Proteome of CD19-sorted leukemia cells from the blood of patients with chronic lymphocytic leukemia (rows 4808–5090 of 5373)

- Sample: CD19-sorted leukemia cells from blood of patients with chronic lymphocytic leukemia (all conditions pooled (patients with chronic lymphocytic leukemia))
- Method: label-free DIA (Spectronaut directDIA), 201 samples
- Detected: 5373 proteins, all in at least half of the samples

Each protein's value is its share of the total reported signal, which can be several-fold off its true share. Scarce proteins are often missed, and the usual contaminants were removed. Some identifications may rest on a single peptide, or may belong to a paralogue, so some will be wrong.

4808. PXN – Paxillin [P49023]	3.1 ppm, found in 165 of 201
4809. TMEM14C – Transmembrane protein 14C [Q9P0S9]	3.1 ppm, found in 133 of 201
4810. NRDE2 – Nuclear exosome regulator NRDE2 [Q9H7Z3]	3.1 ppm, found in 177 of 201
4811. GDAP2 – Ganglioside-induced differentiation-associated protein 2 [Q9NXN4]	3.1 ppm, found in 101 of 201
4812. WDR7 – WD repeat-containing protein 7 [Q9Y4E6]	3.1 ppm, found in 164 of 201
4813. IFRD2 – Interferon-related developmental regulator 2 [Q12894]	3.1 ppm, found in 158 of 201
4814. ZNF316 – Zinc finger protein 316 [A6NFI3]	3.1 ppm, found in 178 of 201
4815. ALCAM – CD166 antigen [Q13740]	3.1 ppm, found in 168 of 201
4816. RPS6KB2 – Ribosomal protein S6 kinase beta-2 [Q9UBS0]	3.1 ppm, found in 134 of 201
4817. HEATR6 – HEAT repeat-containing protein 6 [Q6AI08]	3.1 ppm, found in 182 of 201
4818. SMYD5 – Protein-lysine N-trimethyltransferase SMYD5 [Q6GMV2]	3.1 ppm, found in 150 of 201
4819. C3orf38 – Uncharacterized protein C3orf38 [Q5JPI3]	3.1 ppm, found in 154 of 201
4820. TMEM126B – Complex I assembly factor TMEM126B, mitochondrial [Q8IUX1]	3.1 ppm, found in 130 of 201
4821. FAM111A – Serine protease FAM111A [Q96PZ2]	3.1 ppm, found in 151 of 201
4822. MRPS6 – Small ribosomal subunit protein bS6m [P82932]	3.1 ppm, found in 151 of 201
4823. VPS8 – Vacuolar protein sorting-associated protein 8 homolog [Q8N3P4]	3.1 ppm, found in 176 of 201
4824. TUT7 – Terminal uridylyltransferase 7 [Q5VYS8]	3.1 ppm, found in 168 of 201
4825. TNS3 – Tensin-3 [Q68CZ2]	3.1 ppm, found in 144 of 201
4826. USP34 – Ubiquitin carboxyl-terminal hydrolase 34 [Q70CQ2]	3.1 ppm, found in 196 of 201
4827. ISCA1 – Iron-sulfur cluster assembly 1 homolog, mitochondrial [Q9BUE6]	3.1 ppm, found in 175 of 201
4828. THADA – tRNA (32-2'-O)-methyltransferase regulator THADA [Q6YHU6]	3.1 ppm, found in 114 of 201
4829. RRAGC – Ras-related GTP-binding protein C [Q9HB90]	3.1 ppm, found in 145 of 201
4830. CCDC69 – Coiled-coil domain-containing protein 69 [A6NI79]	3.1 ppm, found in 154 of 201
4831. IFT27 – Intraflagellar transport protein 27 homolog [Q9BW83]	3.1 ppm, found in 146 of 201
4832. TFPT – TCF3 fusion partner [P0C1Z6]	3 ppm, found in 149 of 201
4833. CACNA1A – Voltage-dependent P/Q-type calcium channel subunit alpha-1A [O00555]	3 ppm, found in 146 of 201
4834. CALCOCO1 – Calcium-binding and coiled-coil domain-containing protein 1 [Q9P1Z2]	3 ppm, found in 141 of 201
4835. STK11IP – Serine/threonine-protein kinase 11-interacting protein [Q8N1F8]	3 ppm, found in 168 of 201
4836. UPRT – Uracil phosphoribosyltransferase homolog [Q96BW1]	3 ppm, found in 116 of 201
4837. RICTOR – Rapamycin-insensitive companion of mTOR [Q6R327]	3 ppm, found in 146 of 201
4838. ANKRD12 – Ankyrin repeat domain-containing protein 12 [Q6UB98]	3 ppm, found in 146 of 201
4839. AKAP17A – A-kinase anchor protein 17A [Q02040]	3 ppm, found in 162 of 201
4840. LRRC57 – Leucine-rich repeat-containing protein 57 [Q8N9N7]	3 ppm, found in 129 of 201
4841. DCP1B – mRNA-decapping enzyme 1B [Q8IZD4]	3 ppm, found in 157 of 201
4842. STX11 – Syntaxin-11 [O75558]	3 ppm, found in 168 of 201
4843. JMJD6 – Bifunctional arginine demethylase and lysyl-hydroxylase JMJD6 [Q6NYC1]	3 ppm, found in 142 of 201
4844. CDKAL1 – Threonylcarbamoyladenosine tRNA methylthiotransferase [Q5VV42]	3 ppm, found in 117 of 201
4845. TAF9B – Transcription initiation factor TFIID subunit 9B [Q9HBM6]	3 ppm, found in 154 of 201
4846. LILRB4 – Leukocyte immunoglobulin-like receptor subfamily B member 4 [Q8NHJ6]	3 ppm, found in 141 of 201
4847. SPICE1 – Spindle and centriole-associated protein 1 [Q8N0Z3]	3 ppm, found in 158 of 201
4848. MRPS2 – Small ribosomal subunit protein uS2m [Q9Y399]	3 ppm, found in 161 of 201
4849. AVEN – Cell death regulator Aven [Q9NQS1]	2.9 ppm, found in 154 of 201
4850. TMEM143 – Transmembrane protein 143 [Q96AN5]	2.9 ppm, found in 164 of 201
4851. ANPEP – Aminopeptidase N [P15144]	2.9 ppm, found in 107 of 201
4852. ZC3H12D – Probable ribonuclease ZC3H12D [A2A288]	2.9 ppm, found in 158 of 201
4853. DCAF11 – DDB1- and CUL4-associated factor 11 [Q8TEB1]	2.9 ppm, found in 143 of 201
4854. EYA3 – Protein phosphatase EYA3 [Q99504]	2.9 ppm, found in 148 of 201
4855. DUSP3 – Dual specificity protein phosphatase 3 [P51452]	2.9 ppm, found in 137 of 201
4856. KAT5 – Histone acetyltransferase KAT5 [Q92993]	2.9 ppm, found in 167 of 201
4857. PTK2 – Focal adhesion kinase 1 [Q05397]	2.9 ppm, found in 160 of 201
4858. ELF2 – ETS-related transcription factor Elf-2 [Q15723]	2.9 ppm, found in 181 of 201
4859. MRM3 – rRNA methyltransferase 3, mitochondrial [Q9HC36]	2.9 ppm, found in 149 of 201
4860. CCDC25 – Coiled-coil domain-containing protein 25 [Q86WR0]	2.9 ppm, found in 134 of 201
4861. NDUFAF6 – NADH dehydrogenase (ubiquinone) complex I, assembly factor 6 [Q330K2]	2.9 ppm, found in 182 of 201
4862. RINL – Ras and Rab interactor-like protein [Q6ZS11]	2.9 ppm, found in 131 of 201
4863. ERCC1 – DNA excision repair protein ERCC-1 [P07992]	2.9 ppm, found in 151 of 201
4864. ABCB8 – Mitochondrial potassium channel ATP-binding subunit [Q9NUT2]	2.9 ppm, found in 160 of 201
4865. P4HA1 – Prolyl 4-hydroxylase subunit alpha-1 [P13674]	2.9 ppm, found in 131 of 201
4866. MTERF4 – Transcription termination factor 4, mitochondrial [Q7Z6M4]	2.9 ppm, found in 153 of 201
4867. UBE2H – Ubiquitin-conjugating enzyme E2 H [P62256]	2.9 ppm, found in 132 of 201
4868. MAP4K5 – Mitogen-activated protein kinase kinase kinase kinase 5 [Q9Y4K4]	2.8 ppm, found in 160 of 201
4869. PWWP3A – PWWP domain-containing DNA repair factor 3A [Q2TAK8]	2.8 ppm, found in 141 of 201
4870. UBP1 – Upstream-binding protein 1 [Q9NZI7]	2.8 ppm, found in 149 of 201
4871. P2RY8 – S-geranylgeranyl-glutathione receptor P2RY8 [Q86VZ1]	2.8 ppm, found in 159 of 201
4872. CR2 – Complement receptor type 2 [P20023]	2.8 ppm, found in 130 of 201
4873. GC – Vitamin D-binding protein [P02774]	2.8 ppm, found in 116 of 201
4874. DUSP11 – RNA/RNP complex-1-interacting phosphatase [O75319]	2.8 ppm, found in 141 of 201
4875. ANAPC5 – Anaphase-promoting complex subunit 5 [Q9UJX4]	2.8 ppm, found in 176 of 201
4876. MON2 – Protein MON2 homolog [Q7Z3U7]	2.8 ppm, found in 183 of 201
4877. AKNA – Microtubule organization protein AKNA [Q7Z591]	2.8 ppm, found in 157 of 201
4878. GALNT7 – N-acetylgalactosaminyltransferase 7 [Q86SF2]	2.8 ppm, found in 168 of 201
4879. USP16 – Ubiquitin carboxyl-terminal hydrolase 16 [Q9Y5T5]	2.8 ppm, found in 174 of 201
4880. ZNF451 – E3 SUMO-protein ligase ZNF451 [Q9Y4E5]	2.8 ppm, found in 110 of 201
4881. BTN3A2 – Butyrophilin subfamily 3 member A2 [P78410]	2.8 ppm, found in 128 of 201
4882. TRAPPC13 – Trafficking protein particle complex subunit 13 [A5PLN9]	2.8 ppm, found in 110 of 201
4883. PCYOX1L – Prenylcysteine oxidase 1-like [Q8NBM8]	2.8 ppm, found in 143 of 201
4884. PLD3 – 5'-3' exonuclease PLD3 [Q8IV08]	2.8 ppm, found in 113 of 201
4885. DMD – Dystrophin [P11532]	2.8 ppm, found in 149 of 201
4886. TENT2 – Poly(A) RNA polymerase GLD2 [Q6PIY7]	2.8 ppm, found in 181 of 201
4887. WASHC2A – WASH complex subunit 2A [Q641Q2]	2.8 ppm, found in 159 of 201
4888. HAUS5 – HAUS augmin-like complex subunit 5 [O94927]	2.8 ppm, found in 161 of 201
4889. CEP41 – Centrosomal protein of 41 kDa [Q9BYV8]	2.8 ppm, found in 178 of 201
4890. ULK3 – Serine/threonine-protein kinase ULK3 [Q6PHR2]	2.7 ppm, found in 140 of 201
4891. TOX4 – TOX high mobility group box family member 4 [O94842]	2.7 ppm, found in 147 of 201
4892. ZNF280C – Zinc finger protein 280C [Q8ND82]	2.7 ppm, found in 117 of 201
4893. LIN54 – Protein lin-54 homolog [Q6MZP7]	2.7 ppm, found in 136 of 201
4894. VTI1A – Vesicle transport through interaction with t-SNAREs homolog 1A [Q96AJ9]	2.7 ppm, found in 154 of 201
4895. CYP51A1 – Lanosterol 14-alpha demethylase [Q16850]	2.7 ppm, found in 155 of 201
4896. DHRSX – Polyprenol dehydrogenase [Q8N5I4]	2.7 ppm, found in 122 of 201
4897. DXO – Decapping and exoribonuclease protein [O77932]	2.7 ppm, found in 127 of 201
4898. MIEF1 – mitochondrial elongation factor 1	2.7 ppm, found in 148 of 201
4899. ACP5 – Tartrate-resistant acid phosphatase type 5 [P13686]	2.7 ppm, found in 132 of 201
4900. CDK5 – Cyclin-dependent kinase 5 [Q00535]	2.7 ppm, found in 155 of 201
4901. AP5B1 – AP-5 complex subunit beta-1 [Q2VPB7]	2.7 ppm, found in 172 of 201
4902. SLC33A1 – Acetyl-coenzyme A transporter 1 [O00400]	2.7 ppm, found in 143 of 201
4903. AP5Z1 – AP-5 complex subunit zeta-1 [O43299]	2.7 ppm, found in 169 of 201
4904. NFX1 – Transcriptional repressor NF-X1 [Q12986]	2.7 ppm, found in 139 of 201
4905. POLD4 – DNA polymerase delta subunit 4 [Q9HCU8]	2.7 ppm, found in 131 of 201
4906. TUT1 – Speckle targeted PIP5K1A-regulated poly(A) polymerase [Q9H6E5]	2.7 ppm, found in 164 of 201
4907. PIBF1 – Progesterone-induced-blocking factor 1 [Q8WXW3]	2.7 ppm, found in 134 of 201
4908. HINT3 – Adenosine 5'-monophosphoramidase HINT3 [Q9NQE9]	2.7 ppm, found in 119 of 201
4909. PDCD7 – Programmed cell death protein 7 [Q8N8D1]	2.7 ppm, found in 175 of 201
4910. ZFYVE1 – Zinc finger FYVE domain-containing protein 1 [Q9HBF4]	2.7 ppm, found in 144 of 201
4911. CASP2 – Caspase-2 [P42575]	2.7 ppm, found in 131 of 201
4912. MAN1A2 – Mannosyl-oligosaccharide 1,2-alpha-mannosidase IB [O60476]	2.7 ppm, found in 133 of 201
4913. PBX3 – Pre-B-cell leukemia transcription factor 3 [P40426]	2.7 ppm, found in 120 of 201
4914. XPO6 – Exportin-6 [Q96QU8]	2.7 ppm, found in 172 of 201
4915. TSC1 – Hamartin [Q92574]	2.7 ppm, found in 118 of 201
4916. NOA1 – Nitric oxide-associated protein 1 [Q8NC60]	2.7 ppm, found in 165 of 201
4917. COMMD5 – COMM domain-containing protein 5 [Q9GZQ3]	2.7 ppm, found in 130 of 201
4918. POGK – Pogo transposable element with KRAB domain [Q9P215]	2.6 ppm, found in 162 of 201
4919. GPAT4 – Glycerol-3-phosphate acyltransferase 4 [Q86UL3]	2.6 ppm, found in 133 of 201
4920. PCNT – Pericentrin [O95613]	2.6 ppm, found in 181 of 201
4921. ITGA6 – Integrin alpha-6 [P23229]	2.6 ppm, found in 132 of 201
4922. ITPK1 – Inositol-tetrakisphosphate 1-kinase [Q13572]	2.6 ppm, found in 121 of 201
4923. MRPL53 – Large ribosomal subunit protein mL53 [Q96EL3]	2.6 ppm, found in 106 of 201
4924. C5orf24 – UPF0461 protein C5orf24 [Q7Z6I8]	2.6 ppm, found in 101 of 201
4925. CRK – Adapter molecule crk [P46108]	2.6 ppm, found in 157 of 201
4926. CWF19L2 – CWF19-like protein 2 [Q2TBE0]	2.6 ppm, found in 161 of 201
4927. DIAPH2 – Protein diaphanous homolog 2 [O60879]	2.6 ppm, found in 131 of 201
4928. UNC119B – Protein unc-119 homolog B [A6NIH7]	2.6 ppm, found in 141 of 201
4929. DNAJC21 – DnaJ homolog subfamily C member 21 [Q5F1R6]	2.6 ppm, found in 104 of 201
4930. STN1 – CST complex subunit STN1 [Q9H668]	2.6 ppm, found in 170 of 201
4931. STK38L – Serine/threonine-protein kinase 38-like [Q9Y2H1]	2.6 ppm, found in 158 of 201
4932. ILRUN – Protein ILRUN [Q9H6K1]	2.6 ppm, found in 144 of 201
4933. IFIH1 – Interferon-induced helicase C domain-containing protein 1 [Q9BYX4]	2.6 ppm, found in 157 of 201
4934. JAK2 – Tyrosine-protein kinase JAK2 [O60674]	2.5 ppm, found in 154 of 201
4935. BRD9 – Bromodomain-containing protein 9 [Q9H8M2]	2.5 ppm, found in 155 of 201
4936. TUBGCP6 – Gamma-tubulin complex component 6 [Q96RT7]	2.5 ppm, found in 101 of 201
4937. UCK1 – Uridine-cytidine kinase 1 [Q9HA47]	2.5 ppm, found in 168 of 201
4938. GOPC – Golgi-associated PDZ and coiled-coil motif-containing protein [Q9HD26]	2.5 ppm, found in 145 of 201
4939. DHX33 – ATP-dependent RNA helicase DHX33 [Q9H6R0]	2.5 ppm, found in 147 of 201
4940. BICRAL – BRD4-interacting chromatin-remodeling complex-associated protein-like [Q6AI39]	2.5 ppm, found in 133 of 201
4941. FILIP1L – Filamin A-interacting protein 1-like [Q4L180]	2.5 ppm, found in 132 of 201
4942. ASAP1 – Arf-GAP with SH3 domain, ANK repeat and PH domain-containing protein 1 [Q9ULH1]	2.5 ppm, found in 165 of 201
4943. ZNF865 – Zinc finger protein 865 [P0CJ78]	2.5 ppm, found in 138 of 201
4944. SLC37A4 – Glucose-6-phosphate exchanger SLC37A4 [O43826]	2.5 ppm, found in 145 of 201
4945. DBN1 – Drebrin [Q16643]	2.5 ppm, found in 128 of 201
4946. MRPS24 – Small ribosomal subunit protein uS3m [Q96EL2]	2.5 ppm, found in 107 of 201
4947. EPC2 – Enhancer of polycomb homolog 2 [Q52LR7]	2.5 ppm, found in 170 of 201
4948. COG6 – Conserved oligomeric Golgi complex subunit 6 [Q9Y2V7]	2.5 ppm, found in 151 of 201
4949. TRMT5 – tRNA (guanine(37)-N(1))-methyltransferase [Q32P41]	2.5 ppm, found in 166 of 201
4950. MINK1 – Misshapen-like kinase 1 [Q8N4C8]	2.5 ppm, found in 134 of 201
4951. ZNFX1 – NFX1-type zinc finger-containing protein 1 [Q9P2E3]	2.5 ppm, found in 136 of 201
4952. ZBP1 – Z-DNA-binding protein 1 [Q9H171]	2.5 ppm, found in 126 of 201
4953. ZFPM1 – Zinc finger protein ZFPM1 [Q8IX07]	2.5 ppm, found in 169 of 201
4954. NSMAF – Protein FAN [Q92636]	2.5 ppm, found in 169 of 201
4955. PPCDC – Phosphopantothenoylcysteine decarboxylase [Q96CD2]	2.4 ppm, found in 154 of 201
4956. C7orf26 – chromosome 7 open reading frame 26	2.4 ppm, found in 135 of 201
4957. SENP1 – Sentrin-specific protease 1 [Q9P0U3]	2.4 ppm, found in 134 of 201
4958. PECR – Peroxisomal trans-2-enoyl-CoA reductase [Q9BY49]	2.4 ppm, found in 129 of 201
4959. PIGN – GPI ethanolamine phosphate transferase 1 [O95427]	2.4 ppm, found in 153 of 201
4960. TAGAP – T-cell activation Rho GTPase-activating protein [Q8N103]	2.4 ppm, found in 145 of 201
4961. USP19 – Ubiquitin carboxyl-terminal hydrolase 19 [O94966]	2.4 ppm, found in 139 of 201
4962. PGS1 – CDP-diacylglycerol--glycerol-3-phosphate 3-phosphatidyltransferase, mitochondrial [Q32NB8]	2.4 ppm, found in 160 of 201
4963. HEXD – Hexosaminidase D [Q8WVB3]	2.4 ppm, found in 158 of 201
4964. WASHC2C – WASH complex subunit 2C [Q9Y4E1]	2.4 ppm, found in 150 of 201
4965. TMCC3 – Transmembrane and coiled-coil domain protein 3 [Q9ULS5]	2.4 ppm, found in 156 of 201
4966. SELENOS – Selenoprotein S [Q9BQE4]	2.4 ppm, found in 142 of 201
4967. FCMR – Immunoglobulin mu Fc receptor [O60667]	2.4 ppm, found in 157 of 201
4968. RNF169 – E3 ubiquitin-protein ligase RNF169 [Q8NCN4]	2.4 ppm, found in 149 of 201
4969. SETD1B – Histone-lysine N-methyltransferase SETD1B [Q9UPS6]	2.4 ppm, found in 150 of 201
4970. ATG13 – Autophagy-related protein 13 [O75143]	2.4 ppm, found in 117 of 201
4971. KMT2E – Inactive histone-lysine N-methyltransferase 2E [Q8IZD2]	2.4 ppm, found in 160 of 201
4972. SUPT7L – STAGA complex 65 subunit gamma [O94864]	2.4 ppm, found in 129 of 201
4973. RELCH – RAB11-binding protein RELCH [Q9P260]	2.4 ppm, found in 160 of 201
4974. COX11 – Cytochrome c oxidase assembly protein COX11, mitochondrial [Q9Y6N1]	2.4 ppm, found in 127 of 201
4975. ZMYM4 – Zinc finger MYM-type protein 4 [Q5VZL5]	2.4 ppm, found in 144 of 201
4976. NCOA6 – Nuclear receptor coactivator 6 [Q14686]	2.4 ppm, found in 152 of 201
4977. DGKG – Diacylglycerol kinase gamma [P49619]	2.4 ppm, found in 147 of 201
4978. TXLNG – Gamma-taxilin [Q9NUQ3]	2.3 ppm, found in 128 of 201
4979. ZFYVE26 – Zinc finger FYVE domain-containing protein 26 [Q68DK2]	2.3 ppm, found in 155 of 201
4980. ZNF598 – E3 ubiquitin-protein ligase ZNF598 [Q86UK7]	2.3 ppm, found in 161 of 201
4981. NFATC3 – Nuclear factor of activated T-cells, cytoplasmic 3 [Q12968]	2.3 ppm, found in 132 of 201
4982. ZFP41 – Zinc finger protein 41 homolog [Q8N8Y5]	2.3 ppm, found in 135 of 201
4983. STAU2 – Double-stranded RNA-binding protein Staufen homolog 2 [Q9NUL3]	2.3 ppm, found in 153 of 201
4984. CASP6 – Caspase-6 [P55212]	2.3 ppm, found in 138 of 201
4985. HAUS3 – HAUS augmin-like complex subunit 3 [Q68CZ6]	2.3 ppm, found in 126 of 201
4986. RAB32 – Ras-related protein Rab-32 [Q13637]	2.3 ppm, found in 102 of 201
4987. OSBPL9 – Oxysterol-binding protein-related protein 9 [Q96SU4]	2.3 ppm, found in 153 of 201
4988. CFAP298 – Cilia- and flagella-associated protein 298 [P57076]	2.3 ppm, found in 131 of 201
4989. TSC22D3 – TSC22 domain family protein 3 [Q99576]	2.3 ppm, found in 153 of 201
4990. MED20 – Mediator of RNA polymerase II transcription subunit 20 [Q9H944]	2.3 ppm, found in 121 of 201
4991. SKI – Ski oncogene [P12755]	2.3 ppm, found in 130 of 201
4992. ATP2C1 – Calcium-transporting ATPase type 2C member 1 [P98194]	2.3 ppm, found in 145 of 201
4993. ACP2 – Lysosomal acid phosphatase [P11117]	2.3 ppm, found in 118 of 201
4994. HTD2 – Hydroxyacyl-thioester dehydratase type 2, mitochondrial [P86397]	2.3 ppm, found in 102 of 201
4995. TRPV2 – Transient receptor potential cation channel subfamily V member 2 [Q9Y5S1]	2.3 ppm, found in 140 of 201
4996. LARP4 – La-related protein 4 [Q71RC2]	2.3 ppm, found in 113 of 201
4997. KMT2D – Histone-lysine N-methyltransferase 2D [O14686]	2.3 ppm, found in 177 of 201
4998. PTPN9 – Tyrosine-protein phosphatase non-receptor type 9 [P43378]	2.2 ppm, found in 154 of 201
4999. ATAD2B – ATPase family AAA domain-containing protein 2B [Q9ULI0]	2.2 ppm, found in 169 of 201
5000. ATF7 – Cyclic AMP-dependent transcription factor ATF-7 [P17544]	2.2 ppm, found in 136 of 201
5001. ZGPAT – Zinc finger CCCH-type with G patch domain-containing protein [Q8N5A5]	2.2 ppm, found in 116 of 201
5002. TRIM27 – Zinc finger protein RFP [P14373]	2.2 ppm, found in 128 of 201
5003. FCRL3 – Fc receptor-like protein 3 [Q96P31]	2.2 ppm, found in 127 of 201
5004. ZCCHC9 – Zinc finger CCHC domain-containing protein 9 [Q8N567]	2.2 ppm, found in 130 of 201
5005. TUBGCP4 – Gamma-tubulin complex component 4 [Q9UGJ1]	2.2 ppm, found in 170 of 201
5006. LYST – Lysosomal-trafficking regulator [Q99698]	2.2 ppm, found in 165 of 201
5007. AFDN – Afadin [P55196]	2.2 ppm, found in 128 of 201
5008. DHPS – Deoxyhypusine synthase [P49366]	2.2 ppm, found in 124 of 201
5009. HELZ – Probable helicase with zinc finger domain [P42694]	2.2 ppm, found in 159 of 201
5010. DCAF8 – DDB1- and CUL4-associated factor 8 [Q5TAQ9]	2.2 ppm, found in 140 of 201
5011. RRAGA – Ras-related GTP-binding protein A [Q7L523]	2.2 ppm, found in 105 of 201
5012. OSBPL2 – Oxysterol-binding protein-related protein 2 [Q9H1P3]	2.1 ppm, found in 140 of 201
5013. RPP40 – Ribonuclease P protein subunit p40 [O75818]	2.1 ppm, found in 147 of 201
5014. ARRDC1 – Arrestin domain-containing protein 1 [Q8N5I2]	2.1 ppm, found in 114 of 201
5015. YRDC – Threonylcarbamoyl-AMP synthase [Q86U90]	2.1 ppm, found in 153 of 201
5016. C2orf76 – UPF0538 protein C2orf76 [Q3KRA6]	2.1 ppm, found in 132 of 201
5017. TTC9C – Tetratricopeptide repeat protein 9C [Q8N5M4]	2.1 ppm, found in 123 of 201
5018. TBC1D20 – TBC1 domain family member 20 [Q96BZ9]	2.1 ppm, found in 130 of 201
5019. GPT2 – Alanine aminotransferase 2 [Q8TD30]	2.1 ppm, found in 115 of 201
5020. C18orf25 – chromosome 18 open reading frame 25	2.1 ppm, found in 140 of 201
5021. SLC25A42 – Mitochondrial coenzyme A transporter SLC25A42 [Q86VD7]	2.1 ppm, found in 152 of 201
5022. NTMT1 – N-terminal Xaa-Pro-Lys N-methyltransferase 1 [Q9BV86]	2.1 ppm, found in 153 of 201
5023. PIK3CG – Phosphatidylinositol 4,5-bisphosphate 3-kinase catalytic subunit gamma isoform [P48736]	2.1 ppm, found in 131 of 201
5024. MAPKAP1 – Target of rapamycin complex 2 subunit MAPKAP1 [Q9BPZ7]	2.1 ppm, found in 160 of 201
5025. NDRG2 – Protein NDRG2 [Q9UN36]	2.1 ppm, found in 121 of 201
5026. TNIP2 – TNFAIP3-interacting protein 2 [Q8NFZ5]	2.1 ppm, found in 140 of 201
5027. FOXK2 – Forkhead box protein K2 [Q01167]	2.1 ppm, found in 132 of 201
5028. RAB37 – Ras-related protein Rab-37 [Q96AX2]	2.1 ppm, found in 154 of 201
5029. ZFAND1 – AN1-type zinc finger protein 1 [Q8TCF1]	2.1 ppm, found in 108 of 201
5030. SNRNP35 – U11/U12 small nuclear ribonucleoprotein 35 kDa protein [Q16560]	2.1 ppm, found in 148 of 201
5031. SRF – Serum response factor [P11831]	2.1 ppm, found in 101 of 201
5032. PLBD2 – Putative phospholipase B-like 2 [Q8NHP8]	2.1 ppm, found in 152 of 201
5033. LONP2 – Lon protease homolog 2, peroxisomal [Q86WA8]	2.1 ppm, found in 138 of 201
5034. TNFAIP3 – Tumor necrosis factor alpha-induced protein 3 [P21580]	2.1 ppm, found in 121 of 201
5035. HOMER3 – Homer protein homolog 3 [Q9NSC5]	2.1 ppm, found in 120 of 201
5036. KIF3B – Kinesin-like protein KIF3B [O15066]	2.1 ppm, found in 113 of 201
5037. CLNK – Cytokine-dependent hematopoietic cell linker [Q7Z7G1]	2.1 ppm, found in 140 of 201
5038. MAD2L1BP – MAD2L1-binding protein [Q15013]	2.1 ppm, found in 104 of 201
5039. PRORP – Mitochondrial ribonuclease P catalytic subunit [O15091]	2.1 ppm, found in 169 of 201
5040. CASC4 – cancer susceptibility 4	2.1 ppm, found in 116 of 201
5041. RNASE6 – Ribonuclease K6 [Q93091]	2.1 ppm, found in 118 of 201
5042. DUSP23 – Dual specificity protein phosphatase 23 [Q9BVJ7]	2.1 ppm, found in 136 of 201
5043. ARL14EP – ARL14 effector protein [Q8N8R7]	2.1 ppm, found in 128 of 201
5044. PRKAR1B – cAMP-dependent protein kinase type I-beta regulatory subunit [P31321]	2 ppm, found in 138 of 201
5045. HUS1 – Checkpoint protein HUS1 [O60921]	2 ppm, found in 101 of 201
5046. SLC27A3 – Long-chain fatty acid transport protein 3 [Q5K4L6]	2 ppm, found in 117 of 201
5047. STK39 – STE20/SPS1-related proline-alanine-rich protein kinase [Q9UEW8]	2 ppm, found in 148 of 201
5048. ZEB2 – Zinc finger E-box-binding homeobox 2 [O60315]	2 ppm, found in 130 of 201
5049. GPAT3 – Glycerol-3-phosphate acyltransferase 3 [Q53EU6]	2 ppm, found in 102 of 201
5050. COG8 – Conserved oligomeric Golgi complex subunit 8 [Q96MW5]	2 ppm, found in 134 of 201
5051. SEC14L1 – SEC14-like protein 1 [Q92503]	2 ppm, found in 127 of 201
5052. TOR3A – Torsin-3A [Q9H497]	2 ppm, found in 141 of 201
5053. PPFIBP2 – Liprin-beta-2 [Q8ND30]	2 ppm, found in 134 of 201
5054. NLRC3 – NLR family CARD domain-containing protein 3 [Q7RTR2]	2 ppm, found in 161 of 201
5055. FLCN – Folliculin [Q8NFG4]	2 ppm, found in 145 of 201
5056. MAN1A1 – Mannosyl-oligosaccharide 1,2-alpha-mannosidase IA [P33908]	2 ppm, found in 140 of 201
5057. ERICH1 – Glutamate-rich protein 1 [Q86X53]	2 ppm, found in 143 of 201
5058. ARMCX2 – Armadillo repeat-containing X-linked protein 2 [Q7L311]	2 ppm, found in 136 of 201
5059. ICE2 – Little elongation complex subunit 2 [Q659A1]	2 ppm, found in 115 of 201
5060. PARP16 – Protein mono-ADP-ribosyltransferase PARP16 [Q8N5Y8]	2 ppm, found in 147 of 201
5061. SLC27A4 – Long-chain fatty acid transport protein 4 [Q6P1M0]	2 ppm, found in 135 of 201
5062. WDSUB1 – WD repeat, SAM and U-box domain-containing protein 1 [Q8N9V3]	2 ppm, found in 122 of 201
5063. HMGXB4 – HMG domain-containing protein 4 [Q9UGU5]	2 ppm, found in 140 of 201
5064. TOP3B – DNA topoisomerase 3-beta-1 [O95985]	2 ppm, found in 134 of 201
5065. NOB1 – RNA-binding protein NOB1 [Q9ULX3]	2 ppm, found in 129 of 201
5066. PIAS4 – E3 SUMO-protein ligase PIAS4 [Q8N2W9]	2 ppm, found in 152 of 201
5067. POLR3F – DNA-directed RNA polymerase III subunit RPC6 [Q9H1D9]	2 ppm, found in 146 of 201
5068. RESF1 – Retroelement silencing factor 1 [Q9HCM1]	2 ppm, found in 169 of 201
5069. MARK3 – MAP/microtubule affinity-regulating kinase 3 [P27448]	2 ppm, found in 127 of 201
5070. CEP192 – Centrosomal protein of 192 kDa [Q8TEP8]	2 ppm, found in 143 of 201
5071. SHARPIN – Sharpin [Q9H0F6]	2 ppm, found in 105 of 201
5072. YTHDF1 – YTH domain-containing family protein 1 [Q9BYJ9]	2 ppm, found in 137 of 201
5073. CLASRP – CLK4-associating serine/arginine rich protein [Q8N2M8]	2 ppm, found in 127 of 201
5074. FAM210B – Protein FAM210B, mitochondrial [Q96KR6]	2 ppm, found in 134 of 201
5075. BBC3 – BCL2 binding component 3	2 ppm, found in 101 of 201
5076. ARHGAP18 – Rho GTPase-activating protein 18 [Q8N392]	2 ppm, found in 150 of 201
5077. APOBR – Apolipoprotein B receptor [Q0VD83]	2 ppm, found in 127 of 201
5078. BRAP – BRCA1-associated protein [Q7Z569]	2 ppm, found in 125 of 201
5079. TF – Serotransferrin [P02787]	1.9 ppm, found in 113 of 201
5080. CWC25 – Pre-mRNA-splicing factor CWC25 homolog [Q9NXE8]	1.9 ppm, found in 126 of 201
5081. BORCS7 – BLOC-1-related complex subunit 7 [Q96B45]	1.9 ppm, found in 119 of 201
5082. ERAL1 – GTPase Era, mitochondrial [O75616]	1.9 ppm, found in 139 of 201
5083. PRKACB – cAMP-dependent protein kinase catalytic subunit beta [P22694]	1.9 ppm, found in 118 of 201
5084. ANKLE2 – Ankyrin repeat and LEM domain-containing protein 2 [Q86XL3]	1.9 ppm, found in 129 of 201
5085. SLC4A2 – Anion exchange protein 2 [P04920]	1.9 ppm, found in 123 of 201
5086. ARNT – Aryl hydrocarbon receptor nuclear translocator [P27540]	1.9 ppm, found in 117 of 201
5087. RABAC1 – Prenylated Rab acceptor protein 1 [Q9UI14]	1.9 ppm, found in 101 of 201
5088. SDK2 – Protein sidekick-2 [Q58EX2]	1.9 ppm, found in 138 of 201
5089. RAP1GAP2 – Rap1 GTPase-activating protein 2 [Q684P5]	1.9 ppm, found in 130 of 201
5090. WRAP73 – WD repeat-containing protein WRAP73 [Q9P2S5]	1.9 ppm, found in 135 of 201